Title: FRYL (FRY like transcription coactivator), Gallus gallus

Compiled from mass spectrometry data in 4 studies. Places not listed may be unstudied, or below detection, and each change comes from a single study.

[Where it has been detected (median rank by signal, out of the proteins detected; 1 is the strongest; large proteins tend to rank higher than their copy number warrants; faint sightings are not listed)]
- bursa of Fabricius (Gallus gallus with Reticuloendotheliosis virus) — #1900 of 5600 (1 study)
- liver — #2900 of 5300 (1 study)
- DT40 cells — #4100 of 6100 (1 study)

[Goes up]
- day 6 vs day 1 of chondrogenic culture — chondrogenic micromass cultures from chicken embryonic limb bud chondroprogenitor cells — 2.1× (n=3)